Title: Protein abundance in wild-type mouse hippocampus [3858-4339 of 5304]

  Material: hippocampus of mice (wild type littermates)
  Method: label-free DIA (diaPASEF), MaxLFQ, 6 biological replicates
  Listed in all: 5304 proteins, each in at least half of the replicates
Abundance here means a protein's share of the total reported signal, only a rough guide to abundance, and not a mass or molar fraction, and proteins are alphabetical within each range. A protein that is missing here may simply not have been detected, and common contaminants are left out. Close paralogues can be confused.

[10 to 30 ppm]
  Aass, Alpha-aminoadipic semialdehyde synthase, mitochondrial
  Aatk, Serine/threonine-protein kinase LMTK1
  Abca3, Phospholipid-transporting ATPase ABCA3
  Abcb1b/Abcb1a, ATP-dependent translocase ABCB1
  Abcb6, ATP-binding cassette sub-family B member 6
  Abhd17c, Alpha/beta hydrolase domain-containing protein 17C
  Acad11, Acyl-CoA dehydrogenase family member 11
  Acad12, Acyl-Coenzyme A dehydrogenase family, member 12
  Actl6b, Actin-like protein 6B
  Adcy6, Adenylate cyclase type 6
  Adora1, Adenosine receptor A1
  Ahi1, Jouberin
  Alg10b, Dol-P-Glc:Glc(2)Man(9)GlcNAc(2)-PP-Dol alpha-1,2-glucosyltransferase
  Angel2, Protein angel homolog 2
  Ankh, Mineralization regulator ANKH
  Ankib1, Ankyrin repeat and IBR domain-containing protein 1
  Ankrd34a, ANK_REP_REGION domain-containing protein
  Ano3, Anoctamin-3
  Anpep, Aminopeptidase N
  Antkmt, Adenine nucleotide translocase lysine N-methyltransferase
  Anxa4, Annexin A4
  Ap3b1, AP-3 complex subunit beta-1
  Apoa1, Apolipoprotein A-I
  Arfgap3, ADP-ribosylation factor GTPase-activating protein 3
  Arhgap5, Rho GTPase-activating protein 5
  Arl10, ADP-ribosylation factor-like protein 10
  Arl6, ADP-ribosylation factor-like protein 6
  Armt1, Damage-control phosphatase ARMT1
  Arpc1b, Actin-related protein 2/3 complex subunit 1B
  Arrb2, Beta-arrestin-2
  Asic2, Acid-sensing ion channel 2
  Asph, Aspartyl/asparaginyl beta-hydroxylase
  Ate1, Arginyl-tRNA--protein transferase 1
  Atg16l1, Autophagy-related protein 16-1
  Atp6v0a2, V-type proton ATPase 116 kDa subunit a 2
  Atp9b, Probable phospholipid-transporting ATPase IIB
  B630019K06Rik, RIKEN cDNA B630019K06 gene
  Baalc, Brain and acute leukemia cytoplasmic protein
  Bag2, BAG family molecular chaperone regulator 2
  Bag3, BAG family molecular chaperone regulator 3
  Bbs7, BBSome complex member BBS7
  Bcar1, Breast cancer anti-estrogen resistance protein 1
  Bet1, BET1 homolog
  Birc6, Dual E2 ubiquitin-conjugating enzyme/E3 ubiquitin-protein ligase BIRC6
  Bloc1s1, Biogenesis of lysosome-related organelles complex 1 subunit 1
  Bltp1, Bridge-like lipid transfer protein family member 1
  Bnip3, BCL2/adenovirus E1B 19 kDa protein-interacting protein 3
  Borcs7, BLOC-1-related complex subunit 7
  Bsdc1, BSD domain-containing protein 1
  C9orf72, Guanine nucleotide exchange factor C9orf72 homolog
  Cad, Multifunctional protein CAD
  Capg, Macrophage-capping protein
  Cbl, E3 ubiquitin-protein ligase CBL
  Cbln1, Cerebellin-1
  Cbx3, Chromobox protein homolog 3
  Ccdc136, Coiled-coil domain-containing protein 136
  Ccnyl1, Cyclin-Y-like protein 1
  Cd109, CD109 antigen
  Cd2ap, CD2-associated protein
  Cdc42ep1, Cdc42 effector protein 1
  Cdh4, Cadherin-4
  Cemip2, Cell surface hyaluronidase
  Cers6, Ceramide synthase 6
  Chadl, Chondroadherin-like protein
  Chat, Choline O-acetyltransferase
  Chn1, N-chimaerin
  Ciapin1, Anamorsin
  Clcc1, Chloride channel CLIC-like protein 1
  Clns1a, Methylosome subunit pICln
  Clptm1l, Lipid scramblase CLPTM1L
  Cluh, Clustered mitochondria protein homolog
  Cmip, C-Maf-inducing protein
  Cnbp, CCHC-type zinc finger nucleic acid binding protein
  Cnnm4, Metal transporter CNNM4
  Cnot3, CCR4-NOT transcription complex subunit 3
  Cnst, Consortin
  Cntnap5a, Contactin-associated protein like 5-1
  Commd5, COMM domain-containing protein 5
  Commd7, COMM domain-containing protein 7
  Commd8, COMM domain-containing protein 8
  Commd9, COMM domain-containing protein 9
  Copg1, Coatomer subunit gamma-1
  Cox6a1, Cytochrome c oxidase subunit 6A1, mitochondrial
  Cpne8, Copine-8
  Cpq, Carboxypeptidase Q
  Cracd, Capping protein-inhibiting regulator of actin dynamics
  Crbn, Protein cereblon
  Crip1, Cysteine-rich protein 1
  Crybb1, Beta-crystallin B1
  Cstf2, Cleavage stimulation factor subunit 2
  Ctps2, CTP synthase 2
  Ctss, Cathepsin S
  Cyp7b1, Cytochrome P450 7B1
  Dact3, Dapper homolog 3
  Dcaf8, DDB1- and CUL4-associated factor 8
  Dcps, m7GpppX diphosphatase
  Ddc, Aromatic-L-amino-acid decarboxylase
  Decr2, Peroxisomal 2,4-dienoyl-CoA reductase [(3E)-enoyl-CoA-producing]
  Dennd11, DENN domain-containing protein 11
  Dennd4b, DENN domain-containing protein 4B
  Dgkd, Diacylglycerol kinase delta
  Dhdh, Trans-1,2-dihydrobenzene-1,2-diol dehydrogenase
  Dnajb12, DnaJ homolog subfamily B member 12
  Dnajc7, DnaJ homolog subfamily C member 7
  Dner, Delta and Notch-like epidermal growth factor-related receptor
  Dock11, Dedicator of cytokinesis protein 11
  Dpp8, Dipeptidyl peptidase 8
  Dpp9, Dipeptidyl peptidase 9
  Dpy19l1, Protein C-mannosyl-transferase DPY19L1
  Dyrk1a, Dual specificity tyrosine-phosphorylation-regulated kinase 1A
  Dzank1, Double zinc ribbon and ankyrin repeat-containing protein 1
  Ears2, Nondiscriminating glutamyl-tRNA synthetase EARS2, mitochondrial
  Edil3, EGF-like repeat and discoidin I-like domain-containing protein 3
  Eef1e1, Eukaryotic translation elongation factor 1 epsilon-1
  Eefsec, Selenocysteine-specific elongation factor
  Eepd1, Endonuclease/exonuclease/phosphatase family domain-containing protein 1
  Ehbp1, EH domain-binding protein 1
  Eif2b5, Translation initiation factor eIF2B subunit epsilon
  Eif5b, Eukaryotic translation initiation factor 5B
  Elmo1, Engulfment and cell motility protein 1
  Elmod2, ELMO domain-containing protein 2
  Elp2, Elongator complex protein 2
  Eml6, Echinoderm microtubule-associated protein-like 6
  Entpd3, Ectonucleoside triphosphate diphosphohydrolase 3
  Epha7, Ephrin type-A receptor 7
  Ephb1, Ephrin type-B receptor 1
  Erh, Enhancer of rudimentary homolog
  Exoc6, Exocyst complex component 6
  F11r, Junctional adhesion molecule A
  Fam114a2, Protein FAM114A2
  Fam13c, Protein FAM13C
  Fam210b, Protein FAM210B, mitochondrial
  Fam91a1, Protein FAM91A1
  Fam98a, Protein FAM98A
  Far1, Fatty acyl-CoA reductase 1
  Fat3, Protocadherin Fat 3
  Fbxo22, F-box only protein 22
  Fcer1g, High affinity immunoglobulin epsilon receptor subunit gamma
  Fcsk, L-fucose kinase
  Fgfr1, Fibroblast growth factor receptor 1
  Fgfr1op2, FGFR1 oncogene partner 2 homolog
  Fkbp15, FK506-binding protein 15
  Flii, Protein flightless-1 homolog
  Flnb, Filamin-B
  Flrt3, Leucine-rich repeat transmembrane protein FLRT3
  Frmd8, FERM domain-containing protein 8
  Frmpd3, FERM and PDZ domain-containing 3
  Frs3, Fibroblast growth factor receptor substrate 3
  Fsd1l, FSD1-like protein
  Fubp3, Far upstream element (FUSE)-binding protein 3
  Fut8, Alpha-(1,6)-fucosyltransferase
  Gal3st3, Galactose-3-O-sulfotransferase 3
  Galk2, N-acetylgalactosamine kinase
  Gdpd5, Glycerophosphodiester phosphodiesterase domain-containing protein 5
  Gdpgp1, GDP-D-glucose phosphorylase 1
  Gfm2, Ribosome-releasing factor 2, mitochondrial
  Ggps1, Geranylgeranyl pyrophosphate synthase
  Ggt1, Glutathione hydrolase 1 proenzyme
  Gjc3, Gap junction gamma-3 protein
  Glipr2, Golgi-associated plant pathogenesis-related protein 1
  Gmpr2, GMP reductase 2
  Golga5, Golgin subfamily A member 5
  Golm1, Golgi membrane protein 1
  Gpld1, Phosphatidylinositol-glycan-specific phospholipase D
  Gprasp1, G-protein coupled receptor-associated sorting protein 1
  Gramd4, GRAM domain-containing protein 4
  Grsf1, G-rich sequence factor 1
  Gsdme, Gasdermin-E
  Gspt2, Eukaryotic peptide chain release factor GTP-binding subunit ERF3B
  Gtf2i, General transcription factor II-I
  Hace1, E3 ubiquitin-protein ligase HACE1
  Hacl1, 2-hydroxyacyl-CoA lyase 1
  Hap1, Huntingtin-associated protein 1
  Heatr5b, HEAT repeat-containing protein 5B
  Hectd1, E3 ubiquitin-protein ligase HECTD1
  Herc4, Probable E3 ubiquitin-protein ligase HERC4
  Hikeshi, Protein Hikeshi
  Hip1, Huntingtin-interacting protein 1
  Hivep2, Transcription factor HIVEP2
  Hnrnpa0, Heterogeneous nuclear ribonucleoprotein A0
  Hs1bp3, HCLS1-binding protein 3
  Hs2st1, Heparan sulfate 2-O-sulfotransferase 1
  Htatip2, Protein HTATIP2
  Hycc1, Hyccin
  Hypk, Huntingtin-interacting protein K
  Iap, IgE-binding protein
  Ids, Iduronate 2-sulfatase
  Igbp1, Immunoglobulin-binding protein 1
  Igf2r, Cation-independent mannose-6-phosphate receptor
  Igkc, Immunoglobulin kappa constant
  Igsf1, Immunoglobulin superfamily member 1
  Ilk, Scaffold protein ILK
  Inf2, Inverted formin-2
  Inpp5f, Phosphatidylinositide phosphatase SAC2
  Itch, E3 ubiquitin-protein ligase Itchy
  Itpk1, Inositol-tetrakisphosphate 1-kinase
  Jakmip2, JAKMIP_CC3 domain-containing protein
  Katnb1, Katanin p80 WD40 repeat-containing subunit B1
  Kazn, Kazrin
  Kcnb2, Potassium voltage-gated channel subfamily B member 2
  Kcnj9, G protein-activated inward rectifier potassium channel 3
  Kcnk1, Potassium channel subfamily K member 1
  Kcnq5, Potassium voltage-gated channel subfamily KQT member 5
  Khdrbs3, KH domain-containing, RNA-binding, signal transduction-associated protein 3
  Kiaa0319l, Dyslexia-associated protein KIAA0319-like protein
  Kif1b, Kinesin-like protein KIF1B
  Kif21b, Kinesin-like protein KIF21B
  Kirrel3, Kin of IRRE-like protein 3
  Klhl22, Kelch-like protein 22
  Kyat1, Kynurenine--oxoglutarate transaminase 1
  Lamb2, Laminin subunit beta-2
  Larp6, La-related protein 6
  Lgmn, Legumain
  Lmbrd1, Lysosomal cobalamin transport escort protein LMBD1
  Lrrfip2, Leucine-rich repeat flightless-interacting protein 2
  Lrrn1, Leucine-rich repeat neuronal protein 1
  Lrsam1, E3 ubiquitin-protein ligase LRSAM1
  Lsm6, U6 snRNA-associated Sm-like protein LSm6
  Lsm8, U6 snRNA-associated Sm-like protein LSm8
  Lss, Lanosterol synthase
  Lyn, Tyrosine-protein kinase Lyn
  Lzts1, Leucine zipper putative tumor suppressor 1
  Macrod2, ADP-ribose glycohydrolase MACROD2
  Maea, E3 ubiquitin-protein transferase MAEA
  Magoh/Magohb, Protein mago nashi homolog
  Man1b1, Endoplasmic reticulum mannosyl-oligosaccharide 1,2-alpha-mannosidase
  Man2a2, Alpha-mannosidase 2x
  Matn4, Matrilin-4
  Mb21d2, Nucleotidyltransferase MB21D2
  Mboat2, Membrane-bound glycerophospholipid O-acyltransferase 2
  Meak7, MTOR-associated protein MEAK7
  Memo1, Protein MEMO1
  Metap2, Methionine aminopeptidase 2
  MGI:1914027, Protein C1orf43 homolog
  MGI:1919494, Protein C19orf12 homolog
  MGI:1925941, UPF0598 protein C8orf82 homolog
  MGI:3039614, UPF0729 protein C18orf32 homolog
  MGI:3607716, Protein C3orf33 homolog
  Mib1, E3 ubiquitin-protein ligase MIB1
  Mindy1, Ubiquitin carboxyl-terminal hydrolase MINDY-1
  Mios, GATOR2 complex protein MIOS
  Mlip, Muscular LMNA-interacting protein
  Mocs3, Adenylyltransferase and sulfurtransferase MOCS3
  Mrpl2, Large ribosomal subunit protein uL2m
  Mrpl32, Large ribosomal subunit protein bL32m
  Mrpl49, Large ribosomal subunit protein mL49
  Mrpl54, Large ribosomal subunit protein mL54
  Mrps12, Small ribosomal subunit protein uS12m
  Mrps18c, Small ribosomal subunit protein bS18m
  Mtap, S-methyl-5'-thioadenosine phosphorylase
  Mtg1, Mitochondrial ribosome-associated GTPase 1
  Mtmr6, Phosphatidylinositol-3,5-bisphosphate 3-phosphatase MTMR6
  Mto1, 5-taurinomethyluridine-[tRNA] synthase subunit MTO1, mitochondrial
  Mtus2, Microtubule-associated tumor suppressor candidate 2 homolog
  Mybbp1a, Myb-binding protein 1A
  Myo1b, Unconventional myosin-Ib
  Myo1c, Unconventional myosin-Ic
  Myorg, Myogenesis-regulating glycosidase
  Myrip, Rab effector MyRIP
  N4bp3, NEDD4-binding protein 3
  Naa15, N-alpha-acetyltransferase 15, NatA auxiliary subunit
  Naa30, N-alpha-acetyltransferase 30
  Naa35, N-alpha-acetyltransferase 35, NatC auxiliary subunit
  Nbas, Neuroblastoma-amplified sequence
  Nek7, Serine/threonine-protein kinase Nek7
  Neto2, Neuropilin and tolloid-like protein 2
  Nherf2, Na(+)/H(+) exchange regulatory cofactor NHE-RF2
  Noct, Nocturnin
  Npl, N-acetylneuraminate lyase
  Nqo1, NAD(P)H dehydrogenase [quinone] 1
  Nt5e, 5'-nucleotidase
  Ntmt1, N-terminal Xaa-Pro-Lys N-methyltransferase 1
  Nubp2, Cytosolic Fe-S cluster assembly factor NUBP2
  Nudcd2, NudC domain-containing protein 2
  Nudcd3, NudC domain-containing protein 3
  Nudt17, m7GpppN-mRNA hydrolase NUDT17
  Nudt21, Cleavage and polyadenylation specificity factor subunit 5
  Nup93, Nuclear pore complex protein Nup93
  Odr4, Protein odr-4 homolog
  Ogfr, Opioid growth factor receptor
  Ophn1, Oligophrenin-1
  Osbpl6, Oxysterol-binding protein-related protein 6
  Otud6b, Deubiquitinase OTUD6B
  Pabpn1, Polyadenylate-binding protein 2
  Pacs2, Phosphofurin acidic cluster sorting protein 2
  Pank2, Pantothenate kinase 2, mitochondrial
  Paox, Peroxisomal N(1)-acetyl-spermine/spermidine oxidase
  Parva, Alpha-parvin
  Pbdc1, Protein PBDC1
  Pcdh8, Protocadherin-8
  Pcdhb14, Protocadherin beta-14
  Pcmtd1, Protein-L-isoaspartate O-methyltransferase domain-containing protein 1
  Pcp4l1, Purkinje cell protein 4-like protein 1
  Pcsk1, Neuroendocrine convertase 1
  Pdcl, Phosducin-like protein
  Pde12, 2',5'-phosphodiesterase 12
  Pde8b, High affinity cAMP-specific and IBMX-insensitive 3',5'-cyclic phosphodiesterase 8B
  Pdlim1, PDZ and LIM domain protein 1
  Pdpn, Podoplanin
  Pdzd11, PDZ domain-containing protein 11
  Pecr, Peroxisomal trans-2-enoyl-CoA reductase
  Pex11b, Peroxisomal membrane protein 11B
  Pex19, Peroxisomal biogenesis factor 19
  Pfkfb2, 6-phosphofructo-2-kinase/fructose-2,6-bisphosphatase 2
  Phospho1, Phosphoethanolamine/phosphocholine phosphatase
  Pigt, GPI-anchor transamidase component PIGT
  Pigu, GPI-anchor transamidase component PIGU
  Pikfyve, 1-phosphatidylinositol 3-phosphate 5-kinase
  Pin4, Peptidyl-prolyl cis-trans isomerase NIMA-interacting 4
  Pip4p2, Type 2 phosphatidylinositol 4,5-bisphosphate 4-phosphatase
  Pir, Pirin
  Pja2, E3 ubiquitin-protein ligase Praja-2
  Pkn1, Serine/threonine-protein kinase N1
  Pla2g15, Lysosomal phospholipase A and acyltransferase
  Pla2g6, 85/88 kDa calcium-independent phospholipase A2
  Plcb3, 1-phosphatidylinositol 4,5-bisphosphate phosphodiesterase beta-3
  Plcd1, 1-phosphatidylinositol 4,5-bisphosphate phosphodiesterase delta-1
  Pld2, Phospholipase D2
  Plin3, Perilipin-3
  Plin4, Perilipin-4
  Plpp4, Phospholipid phosphatase 4
  Pls1, Plastin-1
  Pmm2, Phosphomannomutase 2
  Pon3, Serum paraoxonase/lactonase 3
  Porcn, Protein-serine O-palmitoleoyltransferase porcupine
  Ppat, Amidophosphoribosyltransferase
  Ppih, Peptidyl-prolyl cis-trans isomerase H
  Ppp1r16b, Protein phosphatase 1 regulatory inhibitor subunit 16B
  Ppp3cc, Serine/threonine-protein phosphatase 2B catalytic subunit gamma isoform
  Ppp4r4, Serine/threonine-protein phosphatase 4 regulatory subunit 4
  Ppp6r1, Serine/threonine-protein phosphatase 6 regulatory subunit 1
  Prickle1, Prickle-like protein 1
  Prkra, Interferon-inducible double-stranded RNA-dependent protein kinase activator A
  Prrc1, Protein PRRC1
  Pten, Phosphatidylinositol 3,4,5-trisphosphate 3-phosphatase and dual-specificity protein phosphatase PTEN
  Ptgs1, Prostaglandin G/H synthase 1
  Ptk7, Inactive tyrosine-protein kinase 7
  Ptprt, Receptor-type tyrosine-protein phosphatase T
  Puf60, Poly(U)-binding-splicing factor PUF60
  Q6PIU9, Uncharacterized protein FLJ45252 homolog
  Rab3ip, Rab-3A-interacting protein
  Rabgap1l, Rab GTPase-activating protein 1-like
  Rabgef1, Rab5 GDP/GTP exchange factor
  Ranbp10, Ran-binding protein 10
  Ranbp6, Ran-binding protein 6
  Rapgef1, Rap guanine nucleotide exchange factor (GEF) 1
  Rapgefl1, Rap guanine nucleotide exchange factor-like 1
  Rasgrp1, RAS guanyl-releasing protein 1
  Rbfox1, RNA binding protein fox-1 homolog 1
  Rbm8a, RNA-binding protein 8A
  Rftn1, Raftlin
  Rgs10, Regulator of G-protein signaling 10
  Rhof, Rho-related GTP-binding protein RhoF
  Rnf123, E3 ubiquitin-protein ligase RNF123
  RtcA, RNA 3'-terminal phosphate cyclase
  Rundc3b, RUN domain-containing protein 3B
  Rwdd1, RWD domain-containing protein 1
  S100a16, Protein S100-A16
  Sae1, SUMO-activating enzyme subunit 1
  Samd14, Sterile alpha motif domain-containing protein 14
  Sardh, Sarcosine dehydrogenase, mitochondrial
  Scfd2, Sec1 family domain-containing protein 2
  Scyl1, N-terminal kinase-like protein
  Sdc3, Syndecan-3
  Sdf2l1, Stromal cell-derived factor 2-like protein 1
  Selenow, Selenoprotein W
  Sema4f, Semaphorin-4F
  Sephs1, Selenide, water dikinase 1
  Serac1, Protein SERAC1
  Serpina3k, Serine protease inhibitor A3K
  Serpinh1, Serpin H1
  Sez6, Seizure protein 6
  Sf3b2, Splicing factor 3B subunit 2
  Sf3b3, Splicing factor 3B subunit 3
  Sh2d5, SH2 domain-containing protein 5
  Sh3bp1, SH3 domain-binding protein 1
  Sigmar1, Sigma non-opioid intracellular receptor 1
  Sipa1l2, Signal-induced proliferation-associated 1-like protein 2
  Skic2, Superkiller complex protein 2
  Skic8, Superkiller complex protein 8
  Slc13a5, Na(+)/citrate cotransporter
  Slc24a3, Sodium/potassium/calcium exchanger 3
  Slc25a15, Mitochondrial ornithine transporter 1
  Slc25a32, Solute carrier family 25 member 32
  Slc25a40, Mitochondrial glutathione transporter SLC25A40
  Slc25a53, MCG115034, isoform CRA_c
  Slc29a1, Equilibrative nucleoside transporter 1
  Slc4a2, Anion exchange protein 2
  Slc5a3, Sodium/myo-inositol cotransporter
  Slc5a7, High affinity choline transporter 1
  Slc7a1, High affinity cationic amino acid transporter 1
  Slc8a3, Sodium/calcium exchanger 3
  Slitrk4, SLIT and NTRK-like protein 4
  Smpd2, Sphingomyelin phosphodiesterase 2
  Smpdl3b, Acid sphingomyelinase-like phosphodiesterase 3b
  Snrpa, U1 small nuclear ribonucleoprotein A
  Sntb1, Beta-1-syntrophin
  Sos1, Son of sevenless homolog 1
  Sparc, SPARC
  Spg21, Maspardin
  Sphk2, Sphingosine kinase 2
  Spred1, Sprouty-related, EVH1 domain-containing protein 1
  Spry2, Protein sprouty homolog 2
  Srp54, Signal recognition particle subunit SRP54
  St8sia3, Alpha-N-acetylneuraminate alpha-2,8-sialyltransferase ST8SIA3
  Stambp, STAM-binding protein
  Stard10, START domain-containing protein 10
  Steap3, Metalloreductase STEAP3
  Stk38l, Serine/threonine-protein kinase 38-like
  Strada, STE20-related kinase adapter protein alpha
  Stx5, Syntaxin-5
  Tagln, Transgelin
  Tax1bp1, Tax1-binding protein 1 homolog
  Tbc1d10a, TBC1 domain family member 10A
  Tbc1d13, TBC1 domain family member 13
  Tbc1d15, TBC1 domain family member 15
  Tbc1d22b, Rab-GAP TBC domain-containing protein
  Tbc1d5, TBC1 domain family member 5
  Tbc1d9b, TBC1 domain family member 9B
  Tbcel, Tubulin-specific chaperone cofactor E-like protein
  Tbk1, Serine/threonine-protein kinase TBK1
  Tcerg1, Transcription elongation regulator 1
  Tcp11l1, T-complex protein 11-like protein 1
  Tecpr2, Tectonin beta-propeller repeat-containing 2
  Tex264, Testis-expressed protein 264 homolog
  Tha1, Beta_elim_lyase domain-containing protein
  Thtpa, Thiamine-triphosphatase
  Thumpd1, THUMP domain-containing protein 1
  Tle5, TLE family member 5
  Tmed8, Protein TMED8
  Tmem143, Transmembrane protein 143
  Tmem151a, Transmembrane protein 151A
  Tmem192, Transmembrane protein 192
  Tmem68, DGAT1/2-independent enzyme synthesizing storage lipids
  Tns1, Tensin-1
  Tpcn1, Two pore calcium channel protein 1
  Tph2, Tryptophan 5-hydroxylase 2
  Trappc11, Trafficking protein particle complex subunit 11
  Trappc13, Trafficking protein particle complex subunit 13
  Trim28, Transcription intermediary factor 1-beta
  Trim46, Tripartite motif-containing protein 46
  Trmt10c, tRNA methyltransferase 10 homolog C
  Trpm3, Transient receptor potential cation channel, subfamily M, member 3
  Tsc22d2, TSC22 domain family protein 2
  Tsc22d4, TSC22 domain family protein 4
  Ttc9b, Tetratricopeptide repeat protein 9B
  Tub, Tubby protein
  Txndc15, Thioredoxin domain-containing protein 15
  U2af1, Splicing factor U2AF 35 kDa subunit
  Ubash3b, Ubiquitin-associated and SH3 domain-containing protein B
  Ube2h, Ubiquitin-conjugating enzyme E2 H
  Ube2q1, Ubiquitin-conjugating enzyme E2 Q1
  Ube2r2, Ubiquitin-conjugating enzyme E2 R2
  Ube3b, Ubiquitin-protein ligase E3B
  Ube3c, Ubiquitin-protein ligase E3C
  Ubqln4, Ubiquilin-4
  Ugt8, 2-hydroxyacylsphingosine 1-beta-galactosyltransferase
  Unc79, Protein unc-79 homolog
  Unc80, Protein unc-80 homolog
  Use1, Vesicle transport protein USE1
  Usp24, Ubiquitin carboxyl-terminal hydrolase 24
  Usp47, Ubiquitin carboxyl-terminal hydrolase 47
  Ust, Uronyl 2-sulfotransferase
  Utrn, Utrophin
  Vangl2, Vang-like protein 2
  Vasp, Vasodilator-stimulated phosphoprotein
  Vkorc1l1, Vitamin K epoxide reductase complex subunit 1-like protein 1
  Vps35l, VPS35 endosomal protein-sorting factor-like
  Vps37a, Vacuolar protein sorting-associated protein 37A
  Vps37c, Vacuolar protein sorting-associated protein 37C
  Vps4b, Vacuolar protein sorting-associated protein 4B
  Washc1, WASH complex subunit 1
  Washc5, WASH complex subunit 5
  Wdr41, WD repeat-containing protein 41
  Wdr45, WD repeat domain phosphoinositide-interacting protein 4
  Wdr82, WD repeat-containing protein 82
  Wwp1, NEDD4-like E3 ubiquitin-protein ligase WWP1
  Xrn1, 5'-3' exoribonuclease 1
  Zer1, Protein zer-1 homolog
  Znf207, BUB3-interacting and GLEBS motif-containing protein ZNF207
  Znf365, Protein ZNF365
  Zzef1, Zinc finger ZZ-type and EF-hand domain-containing protein 1